**Proteins recovered from 50 µL of pooled human cerebrospinal fluid by paramagnetic bead enrichment (Orbitrap Eclipse DIA) (rows 1–293 of 879)**

Pooled CSF from four healthy people was incubated with paramagnetic beads designed to enrich low-abundance plasma proteins. The bound proteins were digested and analysed by data-independent acquisition on an Orbitrap Eclipse. What the beads capture depends on how each protein binds the bead surface, so this is not a direct picture of CSF composition.

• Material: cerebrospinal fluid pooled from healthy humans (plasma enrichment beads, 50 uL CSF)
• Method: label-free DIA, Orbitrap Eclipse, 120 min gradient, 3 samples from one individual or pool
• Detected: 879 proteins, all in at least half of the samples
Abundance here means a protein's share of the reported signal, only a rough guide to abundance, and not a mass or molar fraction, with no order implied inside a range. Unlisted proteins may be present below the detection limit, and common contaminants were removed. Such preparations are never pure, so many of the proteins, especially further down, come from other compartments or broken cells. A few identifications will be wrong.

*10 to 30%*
• APOA1, Apolipoprotein A-I: usual location: secreted
• APOE, Apolipoprotein E: usual location: secreted and extracellular space

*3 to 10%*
• ALB, Albumin: usual location: secreted
• APOD, Apolipoprotein D: usual location: secreted
• CLU, Clusterin: usual location: secreted and cytoplasm

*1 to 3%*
• APOH, Beta-2-glycoprotein 1: usual location: secreted
• C3, Complement C3: usual location: secreted and cell surface
• C4B, Complement C4-B: usual location: secreted and synapse
• CP, Ceruloplasmin: usual location: secreted
• CST3, Cystatin-C: usual location: secreted
• GSN, Gelsolin: usual location: cytoplasm and cytoskeleton
• IGHG2, Immunoglobulin heavy constant gamma 2: usual location: secreted and cell membrane
• IGHG4, Immunoglobulin heavy constant gamma 4: usual location: secreted and cell membrane
• IGLC7, Immunoglobulin lambda constant 7: usual location: secreted and cell membrane
• P0DOX7, Immunoglobulin kappa light chain: usual location: secreted and cell membrane
• SERPINF1, Pigment epithelium-derived factor: usual location: secreted and melanosome

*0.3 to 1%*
• AGT, Angiotensinogen: usual location: secreted
• APLP1, Amyloid beta precursor like protein 1: usual location: cell membrane and cytoplasm
• APOA4, Apolipoprotein A-IV: usual location: secreted
• APOC3, Apolipoprotein C-III: usual location: secreted
• APP, Amyloid-beta precursor protein: usual location: cell membrane and membrane
• C1S, Complement C1s subcomponent: usual location: secreted and cell surface
• C7, Complement component C7: usual location: secreted and target cell membrane
• C9, Complement component C9: usual location: secreted and target cell membrane
• CFB, Complement factor B: usual location: secreted and cell surface
• CHGB, Secretogranin-1: usual location: secreted
• CHI3L1, Chitinase-3-like protein 1: usual location: secreted and extracellular space
• CLEC3B, Tetranectin: usual location: secreted
• CLSTN1, Calsyntenin-1: usual location: postsynaptic cell membrane and endoplasmic reticulum
• CNTN1, Contactin-1: usual location: cell membrane
• ENPP2, Autotaxin: usual location: secreted
• FN1, Fibronectin: usual location: secreted and extracellular space
• HP, Haptoglobin: usual location: secreted
• HPX, Hemopexin: usual location: secreted
• HRG, Histidine-rich glycoprotein: usual location: secreted
• IGFBP6, Insulin-like growth factor-binding protein 6: usual location: secreted
• IGHA1, Immunoglobulin heavy constant alpha 1: usual location: secreted and cell membrane
• IGHG3, Immunoglobulin heavy constant gamma 3: usual location: secreted and cell membrane
• IGKC, Immunoglobulin kappa constant: usual location: secreted and cell membrane
• KLK6, Kallikrein-6: usual location: secreted and nucleus
• KNG1, Kininogen-1: usual location: secreted and extracellular space
• LGALS3BP, Galectin-3-binding protein: usual location: secreted and extracellular space
• OGN, Mimecan: usual location: secreted and extracellular space
• P0DOX5, Immunoglobulin gamma-1 heavy chain: usual location: secreted and cell membrane
• PCOLCE, Procollagen C-endopeptidase enhancer 1: usual location: secreted
• PLG, Plasminogen: usual location: secreted
• PTGDS, Prostaglandin-H2 D-isomerase: usual location: rough endoplasmic reticulum and nucleus
• SCG3, Secretogranin-3: usual location: cytoplasmic vesicle and secretory vesicle
• SERPINA3, Alpha-1-antichymotrypsin: usual location: secreted
• SERPIND1, Heparin cofactor 2
• SERPING1, Plasma protease C1 inhibitor: usual location: secreted
• SPARCL1, SPARC-like protein 1: usual location: secreted and extracellular space
• TF, Serotransferrin: usual location: secreted
• TTR, Transthyretin: usual location: secreted and cytoplasm
• VTN, Vitronectin: usual location: secreted and extracellular space

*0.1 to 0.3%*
• ACTB/ACTG1, Actin, cytoplasmic 1: usual location: cytoplasm and cytoskeleton
• AHSG, Alpha-2-HS-glycoprotein: usual location: secreted
• APOA2, Apolipoprotein A-II: usual location: secreted
• APOC1, Apolipoprotein C-I: usual location: secreted
• APOC2, Apolipoprotein C-II: usual location: secreted
• B4GAT1, Beta-1,4-glucuronyltransferase 1: usual location: Golgi
• C1R, Complement C1r subcomponent: usual location: secreted and cell surface
• C2, Complement C2: usual location: secreted and cell surface
• C4A, Complement C4-A: usual location: secreted and synapse
• CD14, Monocyte differentiation antigen CD14: usual location: cell membrane and secreted
• CFH, Complement factor H: usual location: secreted
• CFI, Complement factor I: usual location: secreted and extracellular space
• CHGA, Chromogranin-A: usual location: secreted and cytoplasmic vesicle
• CNDP1, Beta-Ala-His dipeptidase: usual location: secreted
• CNTN2, Contactin-2: usual location: cell membrane
• COL18A1, Collagen alpha-1(XVIII) chain: usual location: secreted and extracellular space
• COL1A1, Collagen alpha-1(I) chain: usual location: secreted and extracellular space
• COL6A1, Collagen alpha-1(VI) chain: usual location: secreted and extracellular space
• CPE, Carboxypeptidase E: usual location: cytoplasmic vesicle and secretory vesicle
• CRTAC1, Cartilage acidic protein 1: usual location: secreted and extracellular space
• DCN, Decorin: usual location: secreted and extracellular space
• ECM1, Extracellular matrix protein 1: usual location: secreted and extracellular space
• EFEMP1, EGF-containing fibulin-like extracellular matrix protein 1: usual location: secreted and extracellular space
• F5, Coagulation factor V: usual location: secreted
• FBLN1, Fibulin-1: usual location: secreted and extracellular space
• FCGBP, IgGFc-binding protein: usual location: secreted
• FGA, Fibrinogen alpha chain: usual location: secreted
• FGB, Fibrinogen beta chain: usual location: secreted
• FGFR1, Fibroblast growth factor receptor 1: usual location: cell membrane and nucleus
• FGG, Fibrinogen gamma chain: usual location: secreted
• GAPDH, Glyceraldehyde-3-phosphate dehydrogenase: usual location: cytoplasm and cytosol
• GM2A, Ganglioside GM2 activator: usual location: lysosome
• GPR37, Prosaposin receptor GPR37: usual location: cell projection and dendrite
• IGFBP7, Insulin-like growth factor-binding protein 7: usual location: secreted
• IGHV3-7, Immunoglobulin heavy variable 3-7: usual location: secreted and cell membrane
• IGKV2-30, Immunoglobulin kappa variable 2-30: usual location: secreted and cell membrane
• IGKV3D-20, Immunoglobulin kappa variable 3D-20: usual location: secreted and cell membrane
• IGLL5, Immunoglobulin lambda-like polypeptide 5: usual location: secreted
• ITIH1, Inter-alpha-trypsin inhibitor heavy chain H1: usual location: secreted
• ITIH2, Inter-alpha-trypsin inhibitor heavy chain H2: usual location: secreted
• ITIH4, Inter-alpha-trypsin inhibitor heavy chain H4: usual location: secreted
• KLKB1, Plasma kallikrein: usual location: secreted
• LRRC4B, Leucine-rich repeat-containing protein 4B: usual location: membrane and presynaptic cell membrane
• LSAMP, Limbic system-associated membrane protein: usual location: cell membrane
• LYZ, Lysozyme C: usual location: secreted
• MMP2, 72 kDa type IV collagenase: usual location: secreted and extracellular space
• NCAM2, Neural cell adhesion molecule 2: usual location: cell membrane
• NRCAM, Neuronal cell adhesion molecule: usual location: cell membrane and cell projection
• NRXN1, Neurexin-1: usual location: presynaptic cell membrane
• NTM, Neurotrimin: usual location: cell membrane
• P0DOX2, Immunoglobulin alpha-2 heavy chain: usual location: secreted and cell membrane
• PCSK1N, ProSAAS: usual location: secreted and Golgi
• PKM, Pyruvate kinase PKM: usual location: cytoplasm and nucleus
• PLTP, Phospholipid transfer protein: usual location: secreted and nucleus
• PRNP, Major prion protein: usual location: cell membrane and Golgi
• PROS1, Vitamin K-dependent protein S: usual location: secreted
• RNASET2, Ribonuclease T2: usual location: secreted and lysosome
• SAA4, Serum amyloid A-4 protein: usual location: secreted
• SELENOP, Selenoprotein P: usual location: secreted
• SERPINA1, Alpha-1-antitrypsin: usual location: secreted and endoplasmic reticulum
• SERPINF2, Alpha-2-antiplasmin: usual location: secreted
• SEZ6L, Seizure 6-like protein: usual location: endoplasmic reticulum
• SPP1, Osteopontin: usual location: secreted
• TGFBI, Transforming growth factor-beta-induced protein ig-h3: usual location: secreted and extracellular space
• TGOLN2, Trans-Golgi network integral membrane protein 2: usual location: cell membrane and Golgi
• VGF, Neurosecretory protein VGF: usual location: secreted and cytoplasmic vesicle

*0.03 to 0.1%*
• A2M, Alpha-2-macroglobulin: usual location: secreted
• ALDOA, Fructose-bisphosphate aldolase A: usual location: cytoplasm and myofibril
• AMBP, Protein AMBP: usual location: secreted and endoplasmic reticulum
• APCS, Serum amyloid P-component: usual location: secreted
• APLP2, Amyloid beta precursor like protein 2: usual location: cell membrane and nucleus
• ATP6AP2, Renin receptor: usual location: endoplasmic reticulum and lysosome
• BASP1, Brain acid soluble protein 1: usual location: cell membrane and cell projection
• BCAN, Brevican core protein: usual location: secreted and extracellular space
• BPNT2, Golgi-resident adenosine 3',5'-bisphosphate 3'-phosphatase: usual location: Golgi
• C16orf89, UPF0764 protein C16orf89: usual location: secreted
• C1QB, Complement C1q subcomponent subunit B: usual location: secreted and cell surface
• C1QC, Complement C1q subcomponent subunit C: usual location: secreted and cell surface
• C1QTNF5, Complement C1q tumor necrosis factor-related protein 5: usual location: secreted
• C5, Complement C5: usual location: secreted and target cell membrane
• C6, Complement component C6: usual location: secreted and target cell membrane
• C8A, Complement component C8 alpha chain: usual location: secreted and target cell membrane
• C8B, Complement component C8 beta chain: usual location: secreted and target cell membrane
• C8G, Complement component C8 gamma chain: usual location: secreted and target cell membrane
• CBLN3, Cerebellin-3: usual location: endoplasmic reticulum and Golgi
• CCN3, CCN family member 3: usual location: secreted and cytoplasm
• CDH2, Cadherin-2: usual location: cell membrane and sarcolemma
• CFD, Complement factor D: usual location: secreted
• CGREF1, Cell growth regulator with EF hand domain protein 1: usual location: secreted
• CHL1, Neural cell adhesion molecule L1-like protein: usual location: cell membrane and secreted
• COL1A2, Collagen alpha-2(I) chain: usual location: secreted and extracellular space
• COL6A3, Collagen alpha-3(VI) chain: usual location: secreted and extracellular space
• CPB2, Carboxypeptidase B2: usual location: secreted
• CTSD, Cathepsin D: usual location: lysosome and melanosome
• CTSF, Cathepsin F: usual location: lysosome
• CTSH, Pro-cathepsin H: usual location: lysosome
• CUTA, Protein CutA
• DAG1, Dystroglycan 1: usual location: secreted and extracellular space
• DKK3, Dickkopf-related protein 3: usual location: secreted
• ECM2, Extracellular matrix protein 2: usual location: secreted and extracellular space
• ENO1, Alpha-enolase: usual location: cytoplasm and cell membrane
• EXTL2, Exostosin-like 2: usual location: endoplasmic reticulum and secreted
• F10, Coagulation factor X: usual location: secreted
• F2, Prothrombin: usual location: secreted and extracellular space
• FAM3C, Protein FAM3C: usual location: secreted and cytoplasmic vesicle
• FAT2, Protocadherin Fat 2: usual location: cell membrane and cell junction
• FLNA, Filamin-A: usual location: cytoplasm and cell cortex
• FRZB, Secreted frizzled-related protein 3: usual location: secreted
• FSTL1, Follistatin-related protein 1: usual location: secreted
• FSTL4, Follistatin-related protein 4: usual location: secreted
• GC, Vitamin D-binding protein: usual location: secreted
• GFRA2, GDNF family receptor alpha-2: usual location: cell membrane
• GNPTG, N-acetylglucosamine-1-phosphotransferase subunit gamma: usual location: secreted and Golgi
• GRIA4, Glutamate receptor 4: usual location: cell membrane and postsynaptic cell membrane
• HBA1, Hemoglobin subunit alpha
• HBB, Hemoglobin subunit beta
• HS6ST3, Heparan-sulfate 6-O-sulfotransferase 3: usual location: membrane
• HSP90B1, Endoplasmin: usual location: endoplasmic reticulum and sarcoplasmic reticulum lumen
• HSPA5, Endoplasmic reticulum chaperone BiP: usual location: endoplasmic reticulum and melanosome
• HSPG2, Basement membrane-specific heparan sulfate proteoglycan core protein: usual location: secreted and extracellular space
• ICAM5, Intercellular adhesion molecule 5: usual location: membrane
• IGFALS, Insulin-like growth factor-binding protein complex acid labile subunit: usual location: secreted and extracellular space
• IGHM, Immunoglobulin heavy constant mu: usual location: secreted and cell membrane
• IGHV3-15, Immunoglobulin heavy variable 3-15: usual location: secreted and cell membrane
• IGHV3-49, Immunoglobulin heavy variable 3-49: usual location: secreted and cell membrane
• IGHV5-51, Immunoglobulin heavy variable 5-51: usual location: secreted and cell membrane
• IGKV2D-24/IGKV2-24, Probable non-functional immunoglobulin kappa variable 2D-24: usual location: secreted and cell membrane
• IGLV3-10, Immunoglobulin lambda variable 3-10: usual location: secreted and cell membrane
• IL6ST, Interleukin-6 receptor subunit beta: usual location: cell membrane and secreted
• ISLR, Immunoglobulin superfamily containing leucine-rich repeat protein: usual location: secreted
• ITIH5, Inter-alpha-trypsin inhibitor heavy chain H5: usual location: secreted
• JCHAIN, Immunoglobulin J chain: usual location: secreted
• LAMA2, Laminin subunit alpha-2: usual location: secreted and extracellular space
• LDHA, L-lactate dehydrogenase A chain: usual location: cytoplasm
• LDHB, L-lactate dehydrogenase B chain: usual location: cytoplasm and mitochondrion
• LFNG, Beta-1,3-N-acetylglucosaminyltransferase lunatic fringe: usual location: Golgi
• LINGO1, Leucine-rich repeat and immunoglobulin-like domain-containing nogo receptor-interacting protein 1: usual location: cell membrane
• LTF, Lactotransferrin: usual location: secreted and cytoplasmic granule
• LUM, Lumican: usual location: secreted and extracellular space
• MAN1A1, Mannosyl-oligosaccharide 1,2-alpha-mannosidase IA: usual location: Golgi
• MAN2A2, Alpha-mannosidase 2x: usual location: Golgi
• MCAM, Cell surface glycoprotein MUC18: usual location: membrane
• MDH1, Malate dehydrogenase, cytoplasmic: usual location: cytoplasm and cytosol
• MFGE8, Lactadherin: usual location: membrane and secreted
• MINPP1, Multiple inositol polyphosphate phosphatase 1: usual location: endoplasmic reticulum and secreted
• NCAM1, Neural cell adhesion molecule 1: usual location: cell membrane and secreted
• NCAN, Neurocan core protein: usual location: secreted
• NEO1, Neogenin: usual location: cell membrane
• NFASC, Neurofascin: usual location: cell membrane and cell junction
• NPDC1, Neural proliferation differentiation and control protein 1: usual location: membrane
• NPPC, C-type natriuretic peptide: usual location: secreted
• NPTX1, Neuronal pentraxin-1: usual location: secreted and cytoplasmic vesicle
• NPTXR, Neuronal pentraxin receptor: usual location: membrane
• NRXN2, Neurexin-2: usual location: presynaptic cell membrane
• NRXN3, Neurexin-3: usual location: presynaptic cell membrane
• NUCB1, Nucleobindin-1: usual location: Golgi and cytoplasm
• OLFML3, Olfactomedin-like protein 3: usual location: secreted
• OMD, Osteomodulin: usual location: secreted and extracellular space
• OMG, Oligodendrocyte-myelin glycoprotein: usual location: cell membrane
• OPCML, Opioid-binding protein/cell adhesion molecule: usual location: cell membrane
• PAM, Peptidyl-glycine alpha-amidating monooxygenase: usual location: cytoplasmic vesicle and secretory vesicle membrane
• PDIA3, Protein disulfide-isomerase A3: usual location: endoplasmic reticulum and melanosome
• PEBP4, Phosphatidylethanolamine-binding protein 4: usual location: secreted
• PGK1, Phosphoglycerate kinase 1: usual location: cytoplasm and cytosol
• PLD3, 5'-3' exonuclease PLD3: usual location: endoplasmic reticulum and lysosome
• PLXDC2, Plexin domain-containing protein 2: usual location: membrane
• PLXNB2, Plexin-B2: usual location: cell membrane
• PON1, Serum paraoxonase/arylesterase 1: usual location: secreted and extracellular space
• PPIB, Peptidyl-prolyl cis-trans isomerase B: usual location: virion and endoplasmic reticulum
• PRCP, Lysosomal Pro-X carboxypeptidase: usual location: lysosome
• PRELP, Prolargin: usual location: secreted and extracellular space
• PRG4, Proteoglycan 4: usual location: secreted
• PRRT3, Proline-rich transmembrane protein 3: usual location: membrane
• PSAP, Prosaposin: usual location: lysosome and secreted
• PTPRD, Receptor-type tyrosine-protein phosphatase delta: usual location: membrane
• PTPRF, Receptor-type tyrosine-protein phosphatase F: usual location: membrane
• PTPRN2, Receptor-type tyrosine-protein phosphatase N2: usual location: cytoplasmic vesicle and secretory vesicle membrane
• PTPRS, Receptor-type tyrosine-protein phosphatase S: usual location: cell membrane and cell projection
• PTPRZ1, Receptor-type tyrosine-protein phosphatase zeta: usual location: cell membrane and secreted
• QSOX1, Sulfhydryl oxidase 1: usual location: Golgi and secreted
• RARRES2, Retinoic acid receptor responder protein 2: usual location: secreted
• RELN, Reelin: usual location: secreted and extracellular space
• RNASE6, Ribonuclease K6: usual location: secreted and lysosome
• RTN4R, Reticulon-4 receptor: usual location: cell membrane and membrane raft
• SEMA7A, Semaphorin-7A: usual location: cell membrane
• SERPINA4, Kallistatin: usual location: secreted
• SERPINA5, Plasma serine protease inhibitor: usual location: secreted and extracellular space
• SERPINC1, Antithrombin-III: usual location: secreted and extracellular space
• SHBG, Sex hormone-binding globulin: usual location: secreted
• SOD3, Extracellular superoxide dismutase [Cu-Zn]: usual location: secreted and extracellular space
• SORCS3, VPS10 domain-containing receptor SorCS3: usual location: cell membrane and synaptic cell membrane
• SPON1, Spondin-1: usual location: secreted and extracellular space
• ST6GAL2, Beta-galactoside alpha-2,6-sialyltransferase 2: usual location: Golgi
• TCN2, Transcobalamin-2: usual location: secreted
• THBS2, Thrombospondin-2
• TIMP1, Metalloproteinase inhibitor 1: usual location: secreted
• TIMP2, Metalloproteinase inhibitor 2: usual location: secreted
• TMEM132A, Transmembrane protein 132A: usual location: Golgi and endoplasmic reticulum
• TNFRSF21, Tumor necrosis factor receptor superfamily member 21: usual location: cell membrane
• TNXB, Tenascin-X: usual location: secreted and extracellular space
• UBB/UBC/RPS27A/…, Polyubiquitin-B: usual location: cytoplasm and nucleus
• VASN, Vasorin: usual location: membrane and secreted
• WFIKKN2, WAP, Kazal, immunoglobulin, Kunitz and NTR domain-containing protein 2: usual location: secreted

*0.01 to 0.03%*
• AEBP1, Adipocyte enhancer-binding protein 1: usual location: secreted and cytoplasm
• AGRN, Agrin: usual location: secreted and extracellular space
• APOL1, Apolipoprotein L1: usual location: secreted
• APOM, Apolipoprotein M: usual location: secreted
• CDH15, Cadherin-15: usual location: cell membrane
• CLEC11A, C-type lectin domain family 11 member A: usual location: cytoplasm and secreted
• CNTNAP4, Contactin-associated protein-like 4: usual location: presynaptic cell membrane
• COL3A1, Collagen alpha-1(III) chain: usual location: secreted and extracellular space
• CPQ, Carboxypeptidase Q: usual location: endoplasmic reticulum and Golgi
• CPVL, Probable serine carboxypeptidase CPVL
• CTSL, Procathepsin L: usual location: lysosome and apical cell membrane
• DPP7, Dipeptidyl peptidase 2: usual location: lysosome and cytoplasmic vesicle
• FGFR3, Fibroblast growth factor receptor 3: usual location: cell membrane and cytoplasmic vesicle
• GPC1, Glypican-1: usual location: cell membrane and endosome
• GPR158, Metabotropic glycine receptor: usual location: cell membrane and postsynaptic cell membrane
• HEXB, Beta-hexosaminidase subunit beta: usual location: lysosome and cytoplasmic vesicle
• IGF2, Insulin-like growth factor 2: usual location: secreted
• IGHV3-30/IGHV3-30-3/IGHV3-30-5, Immunoglobulin heavy variable 3-30: usual location: secreted and cell membrane
• IGKV2-28/IGKV2-40/IGKV2D-40/…, Immunoglobulin kappa variable 2-28: usual location: secreted and cell membrane
• IGKV4-1, Immunoglobulin kappa variable 4-1: usual location: secreted and cell membrane
• IGSF8, Immunoglobulin superfamily member 8: usual location: cell membrane
• KIAA1549L, UPF0606 protein KIAA1549L: usual location: membrane
• LAMC1, Laminin subunit gamma-1: usual location: secreted and extracellular space
• LTBP2, Latent-transforming growth factor beta-binding protein 2: usual location: secreted and extracellular space
• LTBP4, Latent-transforming growth factor beta-binding protein 4: usual location: secreted and extracellular space
• MGAT1, Alpha-1,3-mannosyl-glycoprotein 2-beta-N-acetylglucosaminyltransferase: usual location: Golgi and cytoplasm
• NPC2, NPC intracellular cholesterol transporter 2: usual location: secreted and endoplasmic reticulum
• OAF, Out at first protein homolog
• PRDX2, Peroxiredoxin-2: usual location: cytoplasm
• RBP4, Retinol-binding protein 4: usual location: secreted
• ROBO1, Roundabout homolog 1: usual location: cell membrane and cell projection
• SERPINE2, Glia-derived nexin: usual location: secreted and extracellular space
• SEZ6, Seizure protein 6 homolog: usual location: cell membrane
• TAGLN, Transgelin: usual location: cytoplasm
• TGFBR3, Transforming growth factor beta receptor type 3: usual location: cell membrane and secreted

Apolipoproteins E, A-I and D and clusterin dominate the captured material, which points to lipoprotein particles binding the beads well. Albumin and transferrin, usually the leading CSF proteins, make up much smaller shares here. Complement factors and neuronal proteins such as APP, APLP1, contactin-1 and calsyntenin-1 are readily detected.